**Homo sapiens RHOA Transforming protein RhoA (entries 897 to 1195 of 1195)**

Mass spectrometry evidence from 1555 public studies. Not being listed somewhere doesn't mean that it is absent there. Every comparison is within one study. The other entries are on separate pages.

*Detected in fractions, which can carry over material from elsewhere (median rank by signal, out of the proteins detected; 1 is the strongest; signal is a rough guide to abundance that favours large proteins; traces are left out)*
• HEK293F cells, microsomes: rank 300 of 3500 (1 study)
• fibroblasts, cytosol: rank 390 of 6100 (1 study)
• MHCC97L cells, extracellular vesicles: rank 200 of 1500 (1 study)
• retinal pigment epithelium, mitochondria-enriched fraction: rank 340 of 4100 (1 study)
• HIPEC cells, extracellular vesicles (Homo sapiens with Human betaherpesvirus 5): rank 250 of 2300 (1 study)
• monocyte-derived macrophages, cell surface: rank 160 of 890 (1 study)
• kidney organoids, extracellular matrix: rank 320 of 3500 (1 study)
• Caco-2 cells, extracellular vesicles: rank 220 of 1700 (1 study)
• glioblastoma cells, mitochondria-associated membranes: rank 480 of 7500 (1 study)
• AGS cells, extracellular vesicles: rank 210 of 1400 (1 study)
• HT-29 cells, extracellular vesicles: rank 270 of 2300 (1 study)
• U2OS cells, mitochondrial membranes: rank 340 of 3600 (1 study)
• 786-O cells, extracellular vesicles: rank 150 of 690 (1 study)
• aorta, heparin cation exchange peak: rank 250 of 1900 (1 study)
• MIHA cells, extracellular vesicles: rank 250 of 1800 (1 study)
• T24 cells, extracellular matrix: rank 170 of 880 (1 study)
• HPDE6-C7 cells, cell-derived extracellular matrix: rank 140 of 570 (1 study)
• blood plasma, extracellular vesicles: rank 180 of 950 (5 studies, 140 to 500)
• fibroblasts, cytosol (Homo sapiens with Murine respirovirus): rank 450 of 5900 (1 study)
• salivary pellicle, 3-min pellicle: rank 130 of 470 (1 study)
• lung, extracellular vesicles: rank 260 of 1800 (1 study)
• PNT2 cells, membranes: rank 330 of 3000 (1 study)
• BxPC-3 cells, extracellular vesicles (Homo sapiens with Rattus norvegicus): rank 190 of 960 (1 study)
• frontal cortex, sarkosyl-insoluble fraction: rank 280 of 2100 (1 study)
• iPSC-derived cortical neurons, insoluble fraction: rank 350 of 3200 (1 study)
• PC-3 cells, extracellular vesicles: rank 300 of 2300 (2 studies, 97 to 490)
• neutrophils, neutrophil extracellular traps: rank 160 of 640 (1 study)
• aorta, whole extract: rank 280 of 2000 (1 study)
• platelets, secretome: rank 280 of 1900 (1 study)
• THP-1 macrophages, lipid droplets: rank 250 of 1600 (1 study)
• U937 cells, culture medium: rank 300 of 2100 (1 study)
• HEK293 cells, soluble fraction: rank 430 of 4200 (1 study)
• HEK293 cells, exported nanoparticle-condensate complexes: rank 340 of 2500 (1 study)
• skin, cellular extract: rank 260 of 1500 (1 study)
• LoVo cells, extracellular vesicles: rank 300 of 2000 (1 study)
• fetal cortex cerebroids, cellular CHAPS-soluble fraction: rank 360 of 2700 (1 study)
• THP-1 cells, culture medium: rank 310 of 2000 (1 study)
• U2OS cells, mitochondria-enriched membranes: rank 440 of 3900 (1 study)
• iPSC-derived astrocytes, culture medium: rank 400 of 3100 (1 study)
• SH-SY5Y cells, mitochondria: rank 390 of 3000 (1 study)
• A549 cells, late endosomes (Homo sapiens with Influenza A virus): rank 610 of 7200 (1 study)
• HEK293T cells, mitochondria: rank 380 of 2800 (3 studies, 170 to 500)
• spinal cord, synaptoneurosomes: rank 540 of 5500 (1 study)
• bone marrow, extracellular vesicles: rank 230 of 950 (1 study)
• 16HBE14o- cells, extracellular vesicles: rank 250 of 1200 (1 study)
• blood plasma, depleted of abundant proteins: rank 440 of 3500 (2 studies, 360 to 520)
• K562 cells, lysosomes: rank 450 of 3700 (1 study)
• cerebral cortex, synaptoneurosomes: rank 540 of 5400 (1 study)
• liver, S9 fraction: rank 220 of 850 (1 study)
• A549 cells, early endosomes (Homo sapiens with Influenza A virus): rank 660 of 7400 (1 study)
• rhabdomyosarcoma cells, membranes: rank 520 of 4500 (1 study)
• HL-60 cells, SMA-resistant membranes: rank 290 of 1400 (1 study)
• PANC-1 cells, extracellular vesicles: rank 400 of 2500 (1 study)
• IMR-90 cells, insoluble fraction: rank 680 of 7300 (1 study)
• Jurkat cells, SMA-resistant membranes: rank 310 of 1500 (1 study)
• skin, amyloid fibril extract: rank 340 of 1900 (1 study)
• THP-1 macrophages, culture medium: rank 280 of 1200 (1 study)
• IMR-90 cells, soluble fraction: rank 680 of 7100 (1 study)
• glomerulus, extracellular matrix-enriched fraction: rank 270 of 1100 (1 study)
• aorta, anion exchange late peak: rank 330 of 1700 (1 study)
• BEAS-2B cells, nucleus: rank 500 of 3600 (1 study)
• Brodmann area 39 cortex, sarkosyl-insoluble fraction: rank 300 of 1200 (1 study)
• MCF-7 cells, extracellular vesicles: rank 340 of 1500 (2 studies, 210 to 460)
• brain, sarkosyl-insoluble fraction: rank 430 of 2500 (1 study)
• aortic valve, extracellular vesicles: rank 260 of 900 (1 study)
• HEK293F cells, cytosol: rank 470 of 2900 (1 study)
• glomerulus, cellular fraction: rank 420 of 2300 (1 study)
• K562 cells, mitochondria soluble fraction: rank 420 of 2200 (1 study)
• HEK293T cells, FUS droplets: rank 430 of 2400 (1 study)
• Huh7 cells, polysomes: rank 300 of 1100 (1 study)
• hemodialysis filter membrane eluate, eluate: rank 300 of 1000 (1 study)
• dermal fibroblasts, extracellular matrix: rank 350 of 1400 (1 study)
• bronchoalveolar lavage fluid, depleted of abundant proteins: rank 380 of 1700 (1 study)
• HEK293T cells, microsomes: rank 700 of 5600 (1 study)
• MDA-MB-231 cells, sheddome supernatant: rank 430 of 2100 (1 study)
• HEK293T cells, lysosomes: rank 510 of 2700 (1 study)
• HPDE cells, culture medium: rank 430 of 2000 (1 study)
• HCT116 cells, culture medium: rank 480 of 2400 (1 study)
• placenta, extracellular matrix: rank 320 of 1100 (1 study)
• kidney tubulointerstitium, extracellular matrix-enriched fraction: rank 390 of 1500 (1 study)
• KG-1a cells, SMA-resistant membranes: rank 510 of 2700 (1 study)
• SW480 cells, culture medium: rank 600 of 3700 (2 studies, 470 to 740)
• virions (Zaire ebolavirus with Homo sapiens): rank 580 of 3300 (1 study)
• primary NK cells, extracellular vesicles: rank 420 of 1700 (1 study)
• MCF7 cells, membrane and organelle fraction: rank 430 of 1800 (1 study)
• WI-26 fibroblasts, culture medium: rank 450 of 2000 (1 study)
• naive pluripotent stem cells, chromatin: rank 780 of 5600 (1 study)
• HD-MB03 cells, nucleus: rank 480 of 2200 (1 study)
• SK-BR-3 cells, membranes: rank 520 of 2500 (1 study)
• virions (Human betaherpesvirus 5 with Homo sapiens): rank 550 of 2800 (1 study)
• fetal cortex cerebroids, soluble ECM fraction: rank 560 of 2800 (1 study)
• metastatic melanoma tissue, extracellular vesicles: rank 820 of 6000 (1 study)
• 3D bone model, culture medium: rank 510 of 2300 (1 study)
• RPE1 cells, DNA-protein cross-links: rank 500 of 2200 (1 study)
• HCT116 cells, membranes: rank 670 of 3800 (1 study)
• glioblastoma cells, culture medium: rank 530 of 2400 (1 study)
• HCT116 cells, cytoplasm: rank 570 of 2700 (1 study)
• breast cancer cell lines, culture medium: rank 420 of 1500 (1 study)
• BLaER1 cells, chromatin: rank 780 of 4800 (1 study)
• KE-37 cells, centrosomes: rank 620 of 3000 (1 study)
• cerebral cortex, sarkosyl-insoluble fraction: rank 480 of 1800 (1 study)
• foreskin fibroblasts, cytoplasm: rank 860 of 5900 (1 study)
• cerebral cortex, microvessels: rank 890 of 6100 (1 study)
• fibroblasts, mitochondria: rank 550 of 2300 (1 study)
• HEK293 cells, nucleoplasm: rank 720 of 3700 (2 studies, 590 to 840)
• MDA-MB-231 cells, nucleus: rank 800 of 4600 (1 study)
• MDS-L cells, nucleus: rank 590 of 2400 (1 study)
• breast fibroblasts, extracellular vesicles: rank 520 of 1900 (1 study)
• HCT116 cells, nucleus: rank 790 of 4100 (2 studies, 560 to 1000)
• K562 cells, mitochondria: rank 690 of 3100 (1 study)
• HT-29 cells, culture medium: rank 580 of 2200 (1 study)
• LoVo cells, culture medium: rank 570 of 2100 (1 study)
• PANC-1 cells, culture medium: rank 590 of 2200 (2 studies, 350 to 820)
• fibroblasts, organelles (Homo sapiens with Murine respirovirus): rank 1000 of 6700 (1 study)
• liver, microsomes: rank 780 of 3800 (1 study)
• pancreatic ductal adenocarcinoma cells, secretome: rank 710 of 3100 (1 study)
• kidney tubulointerstitium, cellular fraction: rank 570 of 2000 (1 study)
• fibroblasts, organelles: rank 1100 of 6700 (1 study)
• adipocytes, mitochondria: rank 590 of 2000 (1 study)
• HNSCC cell lines, culture medium: rank 730 of 3000 (1 study)
• MDA-MB-468 cells, culture medium: rank 660 of 2400 (1 study)
• MIA PaCa-2 cells, culture medium: rank 690 of 2600 (1 study)
• COLO 205 cells, extracellular vesicles: rank 630 of 2100 (1 study)
• KOPN-8 cells, cell surface: rank 630 of 2100 (1 study)
• vascular smooth muscle cells, extracellular vesicles: rank 880 of 3900 (1 study)
• U2OS cells, microtubule-enriched residue: rank 770 of 2800 (1 study)
• N/TERT keratinocytes, cell surface: rank 770 of 2800 (1 study)
• SU-DHL-5 cells, chromatin: rank 860 of 3400 (1 study)
• AMO-1 cells, cell surface: rank 880 of 3400 (1 study)
• LS1034 cells, culture medium: rank 1100 of 5700 (1 study)
• iPSC-derived cardiac fibroblast matrix, decellularized extracellular matrix: rank 1200 of 5700 (1 study)
• HBEC34-KT cells, culture medium: rank 1100 of 5000 (1 study)
• liver, low-speed pellet: rank 980 of 3600 (1 study)
• K562 cells, lysosomal insoluble fraction: rank 1000 of 3600 (1 study)
• K562 cells, NP-40-soluble fraction: rank 1300 of 5400 (1 study)
• hippocampus, RIPA buffer extract: rank 1100 of 4200 (1 study)
• angular gyrus, sarkosyl-insoluble fraction: rank 1600 of 7500 (1 study)
• HEK293 cells, chromatin: rank 1200 of 4500 (1 study)
• fibroblasts, nucleus: rank 1600 of 6600 (1 study)
• fibroblasts, nucleus (Homo sapiens with Murine respirovirus): rank 1700 of 6600 (1 study)
• HEK293F cells, nucleus: rank 1500 of 5100 (1 study)

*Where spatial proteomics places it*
• cytoplasm: MRC-5 cells, fibroblasts
• plasma membrane: MRC-5 cells, fibroblasts, HEK293 cells, SGBS adipocytes, U2OS cells, THP-1 cells, iNeurons

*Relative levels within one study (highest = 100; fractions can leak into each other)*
• ABC-1 cells 100, RERF-LC-KJ cells 81, PC-3 cells 21
• Kupffer cells 100, hepatic stellate cells 69, liver sinusoidal endothelial cells 57, hepatocytes 45
• foreskin fibroblasts 100, induced pluripotent stem cells 51, embryoid bodies 45
• foreskin fibroblasts 100, embryonic stem cells 57, embryoid bodies 55
• PL-21 cells 100, Mono-Mac-6 cells 84, MM1 cells 76, Kasumi-1 cells 76, down to SET-2 cells 26
• foreskin fibroblasts 100, embryonic stem cells 43, 2102Ep cells 38
• Caco-2 cells membranes 100, PNT2 cells membranes 54, SK-BR-3 cells membranes 34
• fractions of trophectoderm stem cells: extracellular vesicles 100, whole 12
• pelvis 100, vertebra 57, skull 37
• U2OS cells 100, RPE1 cells 96, HCT116 cells 43, HEK293T cells 27
• SNU-387 cells 100, HLE cells 61, HLF cells 55, PLC/PRF/5 cells 51, down to HepG2 cells 32
• SW1990 cells 100, HPAC cells 52, Panc 10.05 cells 34, AsPC-1 cells 29, down to PANC-1 cells 19
• SNU-387 cells 100, HLE cells 62, HLF cells 55, PLC/PRF/5 cells 52, down to HepG2 cells 32
• GIN31 cells 100, GIN8 cells 67, GIN28 cells 65, astrocytes 32
• ES-2 cells 100, SK-OV-3 cells 98, NIH:OVCAR-3 cells 83, KURAMOCHI cells 80, down to A2780 cells 34
• fractions of DiFi cells: extracellular vesicles 100, heavy extracellular vesicles 30
• NOMO-1 cells 100, MOLM-16 cells 60, K562 cells 38

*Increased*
• human A549 cells; PR8 wild-type influenza A virus infection vs mock: 1.5-fold (n=6)
• human ASC/TERT1 adipose-derived mesenchymal stem cells carrying an empty vector; osteogenic induction for 14 days vs growth medium (day 0), mock control cells: 1.7-fold (n=3)
• chronically stimulated human primary CD8+ T cells expanded in culture; TWS119 (7 µmol/L) vs DMSO: 1.6-fold (n=3)
• human cerebral organoids derived from stem cells; day 43 vs day 0 of differentiation: 1.4-fold (n=4)
• human cerebral organoids derived from stem cells; day 70 vs day 0 of differentiation: 1.5-fold (n=4)
• human cerebral organoids derived from stem cells; day 120 vs day 0 of differentiation: 1.5-fold (n=4)
• 10-week cortical organoids differentiated from human induced pluripotent stem cells vs human induced pluripotent stem cells (UCLiOO017-A-1 line); cortical organoids (IDMA medium) vs undifferentiated iPSCs: 5.3-fold (n=3)
• 10-week cortical organoids differentiated from human induced pluripotent stem cells vs human induced pluripotent stem cells (UCLiOO017-A-1 line); cortical organoids (BrainPhys medium) vs undifferentiated iPSCs: 7.1-fold (n=3)
• human neocortex-derived neuroepithelial stem cell cultures; 90 days of differentiation vs undifferentiated stem cells: 2.1-fold (n=3)
• extracellular vesicles from human HEK-293T cells; TSPAN2 overexpression vs CD63 overexpression: 1.6-fold (n=3)
• human HEK293T cells; MG132 vs DMSO in complete medium: 2-fold (n=4)
• human HEK293T cells; MG132 vs DMSO in cysteine-free medium: 2.8-fold (n=4)
• human HEK293T cells; MLN4924 vs DMSO in cysteine-free medium: 2.3-fold (n=4)
• human HepG2 cells; simvastatin (25 µM, 48 h) vs vehicle control: 2.8-fold (n=3, technical repeats)
• human HL-60 clone 15 cells; sodium butyrate plus IL-5 (5 days) vs undifferentiated: 1.6-fold (n=4)
• induced hepatocytes differentiated from human iPSCs in culture vs human induced pluripotent stem cells; induced hepatocytes vs iPSCs, both control: 1.6-fold (n=5)
• H9 human embryonic stem cells differentiating into induced neurons by NGN2 induction; day 6 vs day 0 of neuronal differentiation: 1.4-fold (n=2)
• H9 human embryonic stem cells differentiating into induced neurons by NGN2 induction; day 12 vs day 0 of neuronal differentiation: 1.5-fold (n=2)
• day-12 induced neurons derived from human H9 embryonic stem cells; ATG12 knockout vs wild type: 2.3-fold (n=3)
• human iPSC-derived cardiomyocytes; day 60 vs day 5 of maturation, wild type: 1.8-fold (n=3)
• human iPSC-derived cardiomyocytes; day 60 vs day 5 of maturation, cTnC D65A mutant: 2.7-fold (n=3)
• human induced pluripotent stem cells differentiated into keratinocytes in culture; day 17 of differentiation vs day 0: 1.8-fold (n=5)
• human NGN3-inducible iPSC-derived neurons (NGN3m line) differentiated in culture; day 3 vs day 0 of doxycycline-induced NGN3 differentiation: 1.5-fold (n=3)
• human NGN3-inducible iPSC-derived neurons (NGN3m line) differentiated in culture; day 5 vs day 0 of doxycycline-induced NGN3 differentiation: 1.5-fold (n=3)
• human Ff-I01 iPSCs differentiated into hepatocyte-like cells in 2D culture; day 11 of differentiation vs day 0 iPSCs: 1.6-fold (n=3)
• human Ff-I01 iPSCs differentiated into hepatocyte-like cells in 2D culture; day 13 of differentiation vs day 0 iPSCs: 1.9-fold (n=3)
• human Ff-I01 iPSCs differentiated into hepatocyte-like cells in 2D culture; day 17 of differentiation vs day 0 iPSCs: 1.9-fold (n=2)
• human Ff-I01 iPSCs differentiated into hepatocyte-like cells in 2D culture; day 21 of differentiation vs day 0 iPSCs: 1.6-fold (n=3)
• human K029A melanoma cells; pitavastatin (24 h) vs DMSO, in BRAF-inhibitor resistant cells: 1.6-fold (n=3)
• chronically BRAF-inhibitor adapted human K029A melanoma cells; pitavastatin (24 h) vs DMSO, in LacZ-expressing cells: 1.6-fold (n=3)
• RIPA-soluble protein fraction of human liver tissue; severe alcohol-related hepatitis vs healthy liver: 1.7-fold (n=11)
• RIPA-insoluble protein fraction of human liver tissue; severe alcohol-related hepatitis vs healthy liver: 1.9-fold (n=11)
• serum-free culture medium of human MDA-MB-231 breast cancer cells; palbociclib (7 days) vs DMSO: 1.3-fold (n=3)
• human MDA-MB-231 breast cancer cells vs human MCF-10A breast epithelial cells; MDA-MB-231 triple-negative breast cancer cells vs non-tumorigenic MCF-10A cells: 1.5-fold (n=9)
• human MM1.S multiple myeloma cells; dexamethasone plus spironolactone 10 µM vs solvent control: 1.6-fold (n=4)
• monocyte-derived myeloid cells from healthy human blood donors; CAF-induced MDSC vs immature dendritic cells: 1.5-fold (n=3)
• iPSC-derived neural stem cells from human donors; 3D neurosphere culture vs 2D monolayer culture: 1.4-fold (n=5)
• formalin-fixed paraffin-embedded pancreas tissue from people; pancreatic ductal adenocarcinoma vs normal: 1.5-fold (n=9)
• human PC3 prostate cancer cells vs human RWPE-1 benign prostate epithelial cells; PC3 prostate cancer cells vs benign RWPE-1 cells, both in MEM: 1.6-fold (n=3)
• prostate tissue from men after radical prostatectomy; prostate cancer (all five grades pooled) vs benign prostatic hyperplasia: 1.8-fold (n=5)
• proteinase K-resistant amyloid-enriched pellet from human RT4 bladder cancer cells; formic acid vs water resuspension of the pellet: 3.6-fold (n=3)
• human SH-SY5Y neuroblastoma cells; differentiated vs undifferentiated, wild type: 1.7-fold (n=3)
• sonicate fluid from arthroplasty components removed at revision surgery from people; periprosthetic joint infection vs non-infectious arthroplasty failure: 1.8-fold (n=24)
• human THP-1 cells; Semliki Forest virus infection vs mock: 1.8-fold (n=4)
• culture supernatant of human THP-1 cells; TNF plus cycloheximide (4 h) vs before treatment: 2.7-fold (n=4)
• culture supernatant of human THP-1 cells; TNF plus cycloheximide (24 h) vs before treatment: 1.8-fold (n=4)

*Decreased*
• human A549 lung carcinoma cells (lysate); actinomycin D + nutlin-3a vs untreated: 1.8-fold (n=3)
• human DLD-1 colorectal cancer cells; WEHI-092 (10 µM, 6 h) vs DMSO: 1.8-fold (n=5)
• human DLD-1 colorectal adenocarcinoma cells; WEHI-092 (6 h) vs DMSO: 1.8-fold (n=5)
• human FreeStyle 293-F (HEK293) suspension cells; AAV5 triple transfection (72 h) vs mock transfection: 1.7-fold (n=3)
• human HEK293 cells; SDHA knockout vs control: 1.5-fold (n=3)
• differentiated human HepaRG cells; 5 µM chlordecone vs DMSO vehicle (24 h): 1.5-fold (n=3)
• human HT-1080 fibrosarcoma cells; miR-940 overexpression vs control pre-miR transfection: 2.2-fold (n=4)
• human HT-29 colorectal adenocarcinoma cells; 25 µM mitragynine (24 h) vs DMSO vehicle: 1.9-fold (n=5)
• human HT-29 colorectal adenocarcinoma cells; 50 µM mitragynine (24 h) vs DMSO vehicle: 2.8-fold (n=5)
• day-12 induced neurons derived from human H9 embryonic stem cells; Torin vs untreated, in quintuple ER-phagy receptor knockout: 1.7-fold (n=3)
• infrarenal abdominal aorta tissue from human adults; aneurysm tissue without thrombus vs control aorta: 2.1-fold (n=5)
• human K029A melanoma cells; chronic BRAF-inhibitor resistant vs parental, both DMSO-treated: 1.6-fold (n=3)
• human K029A melanoma cells; pitavastatin plus GGPP vs pitavastatin alone, in BRAF-inhibitor resistant cells: 1.3-fold (n=3)
• immortalized human KM155C25 skeletal muscle satellite cells; differentiation day 1 (24 h) vs proliferating myoblasts (day -1): 1.3-fold (n=3)
• immortalized human KM155C25 skeletal muscle satellite cells; differentiation day 2 (48 h) vs proliferating myoblasts (day -1): 1.3-fold (n=3)
• immortalized human KM155C25 skeletal muscle satellite cells; differentiation day 3 (72 h) vs proliferating myoblasts (day -1): 1.9-fold (n=3)
• immortalized human KM155C25 skeletal muscle satellite cells; differentiation day 4 (96 h) vs proliferating myoblasts (day -1): 2-fold (n=3)
• airway cells laser-microdissected from human lung tissue sections; fibrotic uninvolved airways vs non-fibrotic control airways: 1.5-fold (n=6)
• monocyte-derived myeloid cells from healthy human blood donors vs monocytes from healthy human blood donors; M1 macrophages vs monocytes: 1.6-fold (n=3)
• human NCI-H1944 lung adenocarcinoma cells; IFN-γ (48 h) vs no IFN-γ, both with negative control siRNA: 2.7-fold (n=3)
• human SW620 colorectal cancer cells; oxaliplatin vs untreated, both with OGT knockdown: 2.8-fold (n=3)
• in vitro stimulated primary human T cells; chronic vs acute stimulation at day 8: 1.5-fold (n=3)
• human U251 glioblastoma cells under continuous temozolomide treatment; temozolomide for 6 days vs untreated: 2.8-fold (n=5)
• tissue-engineered human veins; reconditioning with whole blood vs decellularized: 1.6-fold (n=15)

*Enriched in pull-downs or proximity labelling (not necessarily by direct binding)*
• anti-HA pull-downs from human A549 cells expressing HA-tagged viral proteins; HA-SARS-CoV-2 ORF3 pull-down vs control pull-down: quantified only in SARS2 ORF3 (n=4)
• anti-FLAG pull-downs from human AC16 cardiomyocytes; FLAG-PLIN5 pull-down vs FLAG-β-Gal pull-down: quantified only in PLIN5 wt IP (n=3)
• anti-FLAG pull-downs from human AC16 cardiomyocytes; FLAG-PLIN5(Δ461-463) pull-down vs FLAG-β-Gal pull-down: quantified only in PLIN5 Δ461-463 IP (n=3)
• extracellular vesicles from primary human adipose-derived stem/stromal cells cultured in serum-free medium vs conditioned medium of primary human adipose-derived stem/stromal cells cultured in serum-free medium; extracellular vesicles vs conditioned medium: quantified only in ASC vesicles (n=3)
• GFP pull-downs from human cells; full-length MKLP2-GFP pull-down vs GFP alone: quantified only in MKLP2 full-length (n=3)
• extracellular vesicles from primary human dermal fibroblasts cultured in serum-free medium vs conditioned medium of primary human dermal fibroblasts cultured in serum-free medium; extracellular vesicles vs conditioned medium: quantified only in DF vesicles (n=3)
• streptavidin pull-downs of BioID-labelled proteins from human Flp-In T-REx 293 cells; RPAP3 BioID vs EGFP BioID, starvation: 2.1-fold (n=3)
• anti-V5 nanobody pull-downs from Toxoplasma gondii ME49-infected human foreskin fibroblasts; V5-MOSPD2 pull-down vs untagged control pull-down: quantified only in V5-MOSPD2 bait (n=2)
• streptavidin pull-downs of APEX2-biotinylated proteins from human HEK293 Flp-In cells; DOR-APEX2 pull-down vs cytoplasmic GFP-APEX2 pull-down, both with non-targeting siRNA: 2.3-fold (n=3)
• streptavidin pull-downs of miniTurbo proximity labelling in human Flp-In T-REx 293 cells; RIPK2-miniTurbo pull-down vs GFP-miniTurbo, both DMSO: 2.3-fold (n=3)
• anti-HA immunoprecipitates from human HEK293 Flp-In T-REx FAM136A knockout cells grown on glucose; HA-CCDC127 pull-down vs mock, both in FAM136A knockout cells: quantified only in HA-CCDC127 (n=4)
• antibody-guided proximity-labeling pull-downs from human HEK293T cells; anti-TOMM20 antibody vs control IgG: 6.4-fold (n=3)
• human 293T cells expressing APEX2 alone or APEX2-tagged ER exit site components; APEX2-SEC12 vs APEX2 alone, in parental cells: 2.6-fold (n=4)
• human 293T cells expressing APEX2 alone or APEX2-tagged ER exit site components; APEX2-SEC12 vs APEX2 alone, in TECPR2 mutant cells: 3.6-fold (n=4)
• streptavidin pull-downs of APEX2-biotinylated proteins from human HEK293T cells; lysosomal APEX2 (LAMP1) vs cytosolic APEX2 (NES): 2.8-fold (n=3)
• streptavidin pull-downs of APEX2-biotinylated proteins from human HEK293T cells; late endosome/lysosome APEX2 (LAMTOR1) vs cytosolic APEX2 (NES): 5-fold (n=3)
• Af1521 macrodomain pull-downs from human HEK293T cells expressing YFP-PARP14 vs empty control-bead pull-downs from human HEK293T cells expressing YFP-PARP14; Af1521 beads vs empty beads, with wild-type PARP14 expressed: 2.4-fold (n=5, technical repeats)
• Af1521 macrodomain pull-downs from human HEK293T cells expressing YFP-PARP14 vs empty control-bead pull-downs from human HEK293T cells expressing YFP-PARP14; Af1521 beads vs empty beads, with macrodomain 1 mutant PARP14 expressed: 2.4-fold (n=5, technical repeats)
• pull-downs from human HEK293T cells; SAD P protein S179P mutant pull-down vs negative control pull-down: 5.4-fold (n=3)
• anti-FLAG pull-downs from mitochondria of human HEK293T cells; TOMM22-FLAG pull-down vs empty vector pull-down, both after tBu-PhoX crosslinking: 2.7-fold (n=5)
• Strep-Tactin pull-downs from human Jurkat T cells; ARHGAP45-OST pull-down vs untagged control pull-down, 5 min anti-CD3: 12-fold (n=2)
• RIME pull-downs from human MCF-7 cells; TRIM24 pull-down vs IgG: quantified only in MCF-7 TRIM24 (n=4)
• streptavidin pull-downs of biotinylated proteins from human MRC-5/hTERT lung fibroblasts expressing TurboID fusions; STAT1-TurboID vs TurboID-GFP, both with IFN-α2 for 120 min: quantified only in STAT1 120 min (n=3)
• farnesyl-azide pull-downs from human NCI-H727 lung cancer cells; farnesyl-azide labeled pull-down vs unlabeled control: 2.6-fold (n=3)
• surface-biotinylated proteins from human U-87 MG glioblastoma cells; biotin-labelled surface pull-down vs no-biotin control: quantified only in U87 biotin (n=3)
• streptavidin pull-downs of biotinylated proteins from human umbilical vein endothelial cells (HUVEC); Rab3b-APEX2 pull-down vs NES-APEX2 pull-down: 3.1-fold (n=3)

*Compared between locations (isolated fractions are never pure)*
• Homo sapiens; embryonal carcinoma cells vs foreskin fibroblasts: 2.5-fold lower (n=3)
• extracellular vesicles isolated by density gradient from postmortem brain tissue of individuals with Alzheimer's disease; density fraction 4 (endo-lysosomal-enriched EVs) vs fraction 1 (plasma membrane-enriched EVs): 2-fold lower (n=8)
• extracellular vesicles isolated by density gradient from postmortem brain tissue of individuals with Alzheimer's disease; density fraction 7 (mitochondria-enriched EVs) vs fraction 4 (endo-lysosomal-enriched EVs): 2-fold lower (n=8)
• extracellular vesicles isolated by density gradient from postmortem brain tissue of individuals with Alzheimer's disease; density fraction 8 vs fraction 1: 3.1-fold lower (n=5)
• Homo sapiens cardiac progenitor cells extracellular vesicles; P1 subpopulation vs unfractionated bulk sEVs: 2.4-fold higher (n=4)
• Homo sapiens cardiac progenitor cells extracellular vesicles; P3 subpopulation vs unfractionated bulk sEVs: 2-fold lower (n=4)
• small extracellular vesicles from human cardiac progenitor cell cultures, SEC-separated; P1 vs P2 subpopulation: 2.8-fold higher (n=4)
• small extracellular vesicles from human cardiac progenitor cell cultures, SEC-separated; P3 vs P2 subpopulation: 1.8-fold lower (n=4)
• Homo sapiens CD4+ T cells; nucleus vs cytosol, resting cells: 4.3-fold lower (n=3)
• Homo sapiens CD4+ T cells; membrane/organelle fraction vs cytosol, resting cells: 2.4-fold lower (n=3)
• Homo sapiens cultured cells; nucleus vs cytoplasm in mock-infected cells: 2-fold lower (n=4)
• conditioned medium of human DiFi colorectal cancer cells; exomeres vs extracellular vesicle pellet, 2D culture: 2.5-fold lower (n=3)
• conditioned medium of human DiFi colorectal cancer cells; supermeres vs extracellular vesicle pellet, 2D culture: 3.5-fold lower (n=3)
• conditioned medium of human DiFi colorectal cancer cells grown in a 3D hollow-fiber bioreactor; non-vesicular fraction vs small EVs: quantified only in Small EVs (n=4)
• Homo sapiens; embryonic stem cells vs foreskin fibroblasts: 2.3-fold lower (n=3)
• Homo sapiens; fibroblasts vs embryonic stem cells: 2-fold higher (n=3)
• Homo sapiens; fibroblasts vs iPSCs: 2-fold higher (n=3)
• Homo sapiens; foreskin fibroblasts vs H9 embryonic stem cells: 1.7-fold higher (n=3)
• Homo sapiens; foreskin fibroblasts vs HS980 embryonic stem cells: 1.4-fold higher (n=3)
• Homo sapiens foreskin fibroblasts; nuclear vs cytoplasmic fraction, mock-infected: 4.2-fold lower (n=3)
• Homo sapiens HEK293F cells; nuclear fraction vs cytoplasmic fraction: 7.2-fold lower (n=4)
• human HEK293T cells expressing cleavable epitope-tagged REEP5; microsomes vs cell lysate: 1.6-fold higher (n=3)
• human HEK293T cells expressing cleavable epitope-tagged SEC61b; microsomes vs cell lysate: 1.4-fold higher (n=3)
• extracellular vesicles from conditioned medium of human Jurkat cells; 30,000 g pellet vs 10,000 g pellet: 1.6-fold higher (n=3)
• extracellular vesicles from conditioned medium of human Jurkat cells; 100,000 g pellet vs 10,000 g pellet: 2.2-fold higher (n=3)
• Homo sapiens; MCF-7 vs HEK293 cells: 1.6-fold lower (n=3)
• extracellular vesicles from human MDA-MB-231 breast cancer cells; MoVes vs small EVs: 1.6-fold higher (n=3)
• Homo sapiens extracellular vesicles; MDA-MB-453 exosomes vs MCF7 exosomes: 1.8-fold higher (n=4)
• human neural stem cells; nucleus vs whole cell input: 1.6-fold lower (n=4)
• Homo sapiens; stroma vs tumor epithelium: 1.8-fold higher (n=15)
• Homo sapiens; PC3 vs 22RV1 cells, both vehicle controls in full medium: 2.4-fold higher (n=2)
• Homo sapiens; skull vs pelvis: 2.6-fold lower (n=15)
• Homo sapiens; skull vs vertebra: 1.5-fold lower (n=15)
• human SW480 colorectal cancer cells; small extracellular vesicles vs cell lysate: 5.3-fold higher (n=3)
• human SW480 colorectal cancer cells; large extracellular vesicles vs cell lysate: 5.1-fold higher (n=3)
• human SW480 colorectal cancer cells; small membrane-bound remnants vs cell lysate: 2.7-fold higher (n=3)
• human SW620 colorectal cancer cells; small extracellular vesicles vs cell lysate: 5.5-fold higher (n=3)
• human SW620 colorectal cancer cells; large extracellular vesicles vs cell lysate: 4.7-fold higher (n=3)
• human SW620 colorectal cancer cells; small membrane-bound remnants vs cell lysate: 2.5-fold higher (n=3)
• Homo sapiens trophectoderm stem cells; extracellular vesicles vs whole cell lysate: 9.3-fold higher (n=6)
• laser-microdissected formalin-fixed post-mortem human brain tissue; white matter vs cortex in control brain: 2-fold higher (n=3)

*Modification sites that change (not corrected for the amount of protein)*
• K135 ubiquitination (diGly remnant on lysine) (P61586): human SH-SY5Y cells; CCNF knockout vs wild type: 1.9-fold higher (n=4)
• K135 GlyGly(K) remnant of ubiquitin and ISG15 conjugation (P61586): lipid droplets isolated from oleic acid-treated, Mycobacterium tuberculosis-infected human THP-1 macrophages; ISG15 knockdown vs control: 1.5-fold higher (n=3)